Title: PPTC7 – Protein phosphatase PTC7 homolog in Homo sapiens

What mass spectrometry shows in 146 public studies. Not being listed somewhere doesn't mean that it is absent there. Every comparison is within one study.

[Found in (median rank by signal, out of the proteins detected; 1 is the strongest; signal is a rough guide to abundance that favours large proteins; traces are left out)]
• SK-MEL-2 cells	no. 1100 of 6600 (1 study)
• occipital artery	no. 1400 of 4200 (1 study)
• type 2 skeletal muscle fibers	no. 1000 of 1900 (1 study)
• UPMM3 cells	no. 1400 of 3200 (1 study)
• motor cortex	no. 1400 of 3000 (1 study)
• type 1 skeletal muscle fibers	no. 1200 of 1900 (1 study)
• skeletal muscle	no. 1800 of 4400 (2 studies, 1600 to 2100)
• soleus muscle	no. 1900 of 4700 (2 studies, 1500 to 2300)
• left ventricle myocardium	no. 1500 of 2800 (1 study)
• UPMM2 cells	no. 1600 of 3000 (1 study)
• cardiac organoids	no. 2200 of 5200 (2 studies, 1900 to 2500)
• temporal artery	no. 2000 of 4200 (1 study)
• iPSC-derived macrophages	no. 3000 of 9100 (1 study)
• iPSC-derived dopaminergic neurons	no. 3000 of 8800 (1 study)
• jejunal mucosa	no. 2700 of 6400 (1 study)
• jejunal enterocytes	no. 2800 of 6200 (1 study)
• IMR-90 cells	no. 3000 of 7500 (1 study)
• MD55A3 cells	no. 3100 of 7700 (1 study)
• white matter	no. 3200 of 6900 (1 study)
• AML cells	no. 3100 of 6000 (1 study)
• right atrium	no. 2900 of 5200 (2 studies, 2800 to 3000)
• left atrium	no. 2900 of 5300 (1 study)
• microglia	no. 3500 of 7200 (1 study)
• myocardium	no. 3200 of 6000 (1 study)
• left ventricle	no. 3100 of 5600 (4 studies, 2000 to 3700)
• MCF10A cells	no. 3500 of 6800 (4 studies, 1800 to 5900)
• MOLM-13 cells	no. 2600 of 3800 (1 study)
• heart	no. 2800 of 4200 (1 study)
• jejunal enteroids	no. 3500 of 6700 (1 study)
• iPSC-derived neurons	no. 3600 of 6900 (3 studies, 3400 to 4500)
• HUVEC	no. 3400 of 6000 (1 study)
• iPSC-derived endothelial cells	no. 3600 of 6700 (1 study)
• AMO-1 cells	no. 3200 of 5300 (1 study)
• heart left ventricle	no. 3300 of 5500 (3 studies, 1700 to 3800)
• germinal vesicle oocytes	no. 3400 of 6000 (1 study)
• interventricular septum	no. 3300 of 5400 (1 study)
• leukemic stem/progenitor cells	no. 4000 of 7800 (1 study)
• MDA-MB-231 cells	no. 4400 of 9400 (3 studies, 4100 to 6100)
• 2-cell embryo	no. 3600 of 6100 (1 study)
• iPSC-derived microglia	no. 3700 of 6500 (1 study)
• Flp-In T-REx 293 cells	no. 4300 of 8300 (1 study)
• SK-N-BE(2) cells	no. 4100 of 7600 (1 study)
• SK-MEL-28 cells	no. 4900 of 11000 (1 study)
• hippocampus	no. 3300 of 4800 (1 study)
• CD4+ T cells	no. 4100 of 7700 (1 study)
• SNU-387 cells	no. 3800 of 6300 (2 studies, 2600 to 5000)
• low-grade serous ovarian carcinoma cell lines	no. 3600 of 5500 (1 study)
• hippocampal graft (Homo sapiens with Mus musculus)	no. 4300 of 7600 (1 study)
• mobilized peripheral blood CD34+ cells	no. 4600 of 8300 (1 study)
• naive T cells	no. 3700 of 5400 (1 study)
• peripheral blood mononuclear cells	no. 3900 of 5900 (2 studies, 3600 to 4200)
• HepG2 cells	no. 4600 of 8200 (8 studies, middle half 4100 to 5300)
• monocyte-derived macrophages	no. 3900 of 5800 (1 study)
• KM12C cells	no. 4300 of 6800 (1 study)
• iPSC-derived cardiomyocytes	no. 4100 of 6200 (3 studies, 2200 to 6300)
• KM12 cells	no. 4300 of 6700 (1 study)
• HEK293 cells	no. 4800 of 8200 (7 studies, 3400 to 6100)
• HT-1080 cells	no. 4900 of 8500 (2 studies, 4200 to 5700)
• MIA PaCa-2 cells	no. 5000 of 8600 (1 study)
• skin tumor	no. 4400 of 6500 (1 study)
• induced neurons	no. 4800 of 7800 (2 studies, 3200 to 6500)
• H441 cells	no. 4800 of 7700 (2 studies, 4800 to 4900)
• prostate cancer organoids	no. 4700 of 7100 (1 study)
• BE(2)-C cells	no. 4800 of 7400 (1 study)
• MEL202 R625G-DEG cells	no. 5000 of 7900 (1 study)
• HCT116 cells	no. 5300 of 8500 (4 studies, 4100 to 6600)
• MV4-11 cells	no. 4900 of 7400 (1 study)
• Huh7 cells	no. 4900 of 7400 (3 studies, 2900 to 6000)
• RC-K8 cells	no. 5100 of 7800 (1 study)
• lymphoma cell lines	no. 5600 of 9100 (1 study)
• EBC-1 cells	no. 4900 of 7100 (1 study)
• PSN1 cells	no. 5500 of 8900 (1 study)
• SW480 cells	no. 5400 of 8500 (1 study)
• PC-3 cells	no. 5100 of 7500 (3 studies, 4700 to 6100)
• induced pluripotent stem cells	no. 5100 of 7300 (1 study)
• MEG-01 cells	no. 5100 of 7400 (1 study)
• RKO cells	no. 5100 of 7400 (1 study)
• HaCaT cells	no. 5500 of 8400 (1 study)
• endothelial colony forming cells	no. 5500 of 8300 (1 study)
• MCF-7 cells	no. 5600 of 8200 (2 studies, 5200 to 6000)
• Jurkat cells	no. 5800 of 8800 (2 studies, 5500 to 6200)
• SW1463 cells	no. 5900 of 8600 (1 study)
• SNU-C5 cells (Homo sapiens with Escherichia coli)	no. 6100 of 9100 (1 study)
• 1321N1 cells	no. 6800 of 11000 (1 study)
• LS180 cells	no. 7000 of 11000 (1 study)
• D283 Med cells	no. 6500 of 9600 (1 study)
• MDA-MB-468 cells	no. 7400 of 11000 (1 study)

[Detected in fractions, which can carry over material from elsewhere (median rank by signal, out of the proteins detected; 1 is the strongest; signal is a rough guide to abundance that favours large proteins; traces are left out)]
• HEK293T cells, mitochondria	no. 630 of 2700 (1 study)
• brain white matter, myelin	no. 1300 of 4600 (1 study)

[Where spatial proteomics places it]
• mitochondrion	NCI-H727 cells, Flp-In 293 cells, liver, HEK293 cells, SGBS adipocytes, iNeurons, A549 cells
• mitochondrial matrix	HCC827 cells, NCI-H322 cells, U251 cells

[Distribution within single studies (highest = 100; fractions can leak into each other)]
• HCC1569 cells 100, SK-BR-3 cells 97, LCC2 cells 64, HCC1954 cells 63, down to MCF7 cells 45
• SUM185PE cells 100, MDA-MB-231 cells 72, BT-549 cells 63, MDA-MB-453 cells 49, down to MDA-MB-468 cells 39
• SK-MEL-3 cells 100, SH-4 cells 67, A375 cells 50, SK-MEL-1 cells 40, down to G-361 cells 22
• Kasumi-10 cells 100, CCRF-HSB-2 cells 85, COG-LL-355h cells 84, MN-60 cells 81, down to SUP-B15 cells 39
• HepG2 cells 100, PH5CH hepatocytes 63, SNU-387 cells 50, HLE cells 44, down to Hep3B cells 21
• HepG2 cells 100, PH5CH cells 63, PH5CM-LTb1 cells 60, PH5CH-LTm cells 58, down to Hep3B cells 21
• fractions of MDA-MB-231 cells: motile vesicles 100, large extracellular vesicles 39, blebbisomes 37, small extracellular vesicles 5

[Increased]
• human A375 melanoma cells; CR-1-31-B (10 nM, 36 h) vs DMSO: 2.3x (n=4)
• human pluripotent stem cell-derived cardiac organoids (DM-matured) with corrected DSP gene; INCB054329 vs vehicle in DSP-corrected organoids: 1.5x (n=4)
• 10-week cortical organoids differentiated from human induced pluripotent stem cells vs human induced pluripotent stem cells (UCLiOO017-A-1 line); cortical organoids (IDMA medium) vs undifferentiated iPSCs: quantified only in IDMA organoid (n=3)
• 10-week cortical organoids differentiated from human induced pluripotent stem cells vs human induced pluripotent stem cells (UCLiOO017-A-1 line); cortical organoids (BrainPhys medium) vs undifferentiated iPSCs: quantified only in BrainPhys organoid (n=3)
• cultured human cells (FamC set); Torin vs DMSO: 1.4x (n=4)
• adipocytes differentiated in culture from stromal vascular fraction cells of human subcutaneous adipose tissue; rosiglitazone vs solvent control: 4.8x (n=7)
• human GSC456 glioblastoma stem cells; YRDC knockdown vs control knockdown, both in high threonine medium: 1.5x (n=4)
• human HEK293 wild-type cells; hypoxia (1% O2, 1 week) vs normoxia (21% O2): 2.6x (n=3)
• mitoplasts from human HEK293 cells; ATPAF1, ATPAF2 and FMC1 triple knockout vs wild type: 1.9x (n=2)
• human HEK293T cells; MLN4924 (2 µM, 24 h) vs DMSO: 2.3x (n=3)
• human HEK293T cells; MG132 vs DMSO in complete medium: 2.1x (n=4)
• human HEK293T cells; MLN4924 vs DMSO in complete medium: 2.2x (n=4)
• human HMC3 microglial cells; narciclasine (24 h) vs DMSO: 1.7x (n=3)
• human HT29 colorectal cancer cells; PHD2 and GSTP1 double knockout vs control: 2.1x (n=3)
• human Huh7 cells; 10 µM DUBTAC A1 (48 h) vs DMSO: 1.9x (n=3)
• proliferative early-passage human IMR90 lung fibroblasts; Inflachromene (5 days) vs untreated: 1.5x (n=3)
• H9 human embryonic stem cells differentiating into induced neurons by NGN2 induction; day 6 vs day 0 of neuronal differentiation: 1.4x (n=2)
• H9 human embryonic stem cells differentiating into induced neurons by NGN2 induction; day 8 vs day 0 of neuronal differentiation: 2x (n=2)
• H9 human embryonic stem cells differentiating into induced neurons by NGN2 induction; day 10 vs day 0 of neuronal differentiation: 2.1x (n=2)
• H9 human embryonic stem cells differentiating into induced neurons by NGN2 induction; day 12 vs day 0 of neuronal differentiation: 2.2x (n=2)
• human iPSC-derived cells carrying doxycycline-inducible NGN2, cultured feeder-free; day 7 of neuronal induction vs undifferentiated iPSCs: 4.9x (n=3)
• human iPSC-derived cells carrying doxycycline-inducible NGN2, cultured feeder-free; day 14 of neuronal induction vs undifferentiated iPSCs: 6x (n=3)
• human iPSC-derived endothelial cells vs human induced pluripotent stem cells; iPSC-derived endothelial cells (day 21) vs undifferentiated iPSCs: 2.5x (n=3)
• human induced pluripotent stem cells differentiated into keratinocytes in culture; day 17 of differentiation vs day 0: 2.7x (n=5)
• human KOLF2.1J iPSCs differentiated into neurons in culture; day 7 of neuronal differentiation vs undifferentiated iPSCs: 2.6x (n=5)
• human KOLF2.1J iPSCs differentiated into neurons in culture; day 10 of neuronal differentiation vs undifferentiated iPSCs: 4.7x (n=5)
• human KOLF2.1J iPSCs differentiated into neurons in culture; day 14 of neuronal differentiation vs undifferentiated iPSCs: 4.3x (n=5)
• human KOLF2.1J iPSCs differentiated into neurons in culture; day 21 of neuronal differentiation vs undifferentiated iPSCs: 4.4x (n=5)
• human KOLF2.1J iPSCs differentiated into neurons in culture; day 28 of neuronal differentiation vs undifferentiated iPSCs: 3.1x (n=5)
• human Ff-I01 iPSCs differentiated into hepatocyte-like cells in 2D culture; day 13 of differentiation vs day 0 iPSCs: 2.2x (n=3)
• human Ff-I01 iPSCs differentiated into hepatocyte-like cells in 2D culture; day 17 of differentiation vs day 0 iPSCs: 4.5x (n=2)
• human Ff-I01 iPSCs differentiated into hepatocyte-like cells in 2D culture; day 21 of differentiation vs day 0 iPSCs: 3.6x (n=3)
• human NCI-H1944 lung adenocarcinoma cells; IFN-γ (48 h) vs no IFN-γ, both with negative control siRNA: 1.5x (n=3)
• human PaTu-8902 pancreatic cancer cells; 500 nM brequinar (7 days) vs DMSO: 1.4x (n=3)
• human PaTu-8902 pancreatic cancer cells; 5 uM brequinar (7 days) vs DMSO: 1.4x (n=3)
• in vitro differentiated human SGBS adipocytes; rosiglitazone vs DMSO (8 days): 2.4x (n=3)
• in vitro differentiated human SGBS adipocytes; 10 µM TBBPS vs DMSO (8 days): 2.4x (n=4)
• in vitro differentiated human SGBS adipocytes; 10 µM TCBPS vs DMSO (8 days): 1.7x (n=4)
• human SH-SY5Y neuroblastoma cells; differentiation for 10 days vs undifferentiated, wild type: 1.5x (n=3)
• human U251 glioblastoma cells under continuous temozolomide treatment; temozolomide for 6 days vs untreated: 1.9x (n=5)
• tissue-engineered human veins; reconditioning with whole blood vs decellularized: 2.1x (n=15)

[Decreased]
• primary B cells isolated from human peripheral blood and cultured; EBV infection (7 days) vs uninfected: 1.4x (n=3)
• human BT-549 breast cancer cells vs human MCF-10A breast epithelial cells; BT-549 triple-negative breast cancer cells vs non-tumorigenic MCF-10A cells: 16x (n=9)
• frontal cortex tissue homogenates from human donors; cerebral amyloid angiopathy vs non-demented controls (Braak 0-3): 1.6x (n=5)
• human HEK293 cells; COX6B1 knockout vs wild type: 4.1x (n=3)
• human HEK293 cells; ATP5F1B knockout vs wild type: 2.1x (n=3)
• human HEK293 cells; SDHA knockout vs control: 4.1x (n=3)
• human HEK cells with inducible His-tagged AFG3L2; doxycycline-induced AFG3L2 E408Q vs uninduced (DMSO): 1.8x (n=5)
• human HEK cells with inducible His-tagged SPG7; doxycycline-induced SPG7 E409Q vs uninduced (DMSO): 2.6x (n=5)
• human HT-1080 fibrosarcoma cells; elesclomol with CuCl2 vs vehicle (DMSO): 1.6x (n=3)
• human induced pluripotent stem cells 201B7 vs human dermal fibroblasts HDF1388 in culture; iPSC 201B7 vs parental dermal fibroblasts: 1.7x (n=3)
• human MDA-MB-231 breast cancer cells vs human MCF-10A breast epithelial cells; MDA-MB-231 triple-negative breast cancer cells vs non-tumorigenic MCF-10A cells: 5.9x (n=9)
• human OCI-Ly18 diffuse large B cell lymphoma cells; EZH2 inhibitor vs DMSO: 1.8x (n=4)
• human OCI-Ly18 diffuse large B cell lymphoma cells; DOT1L inhibitor plus EZH2 inhibitor vs DMSO: 1.5x (n=4)
• human OCI-Ly8 diffuse large B cell lymphoma cells; EZH2 inhibitor vs DMSO: 1.7x (n=4)
• human OCI-Ly8 diffuse large B cell lymphoma cells; DOT1L inhibitor plus EZH2 inhibitor vs DMSO: 2.1x (n=4)
• human PC3 cells; compound T (48 h) vs DMSO: 1.6x (n=3)
• in vitro differentiated human SGBS adipocytes; 10 µM TBBPA vs DMSO (8 days): 1.8x (n=4)

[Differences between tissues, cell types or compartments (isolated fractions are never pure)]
• Homo sapiens CD4+ T cells; membrane/organelle fraction vs cytosol, resting cells: 3.9x higher (n=3)
• Homo sapiens; immortalized HCMEC/D3 cells vs primary HBMVEC: 1.7x lower (n=3)
• Homo sapiens; HepG2 cells vs PH5CH hepatocytes: 1.5x higher (n=3)
• Homo sapiens; HUVECs vs iPSCs: 2.5x higher (n=3)
• extracellular vesicles from human MDA-MB-231 breast cancer cells; MoVes vs small EVs: 20x higher (n=3)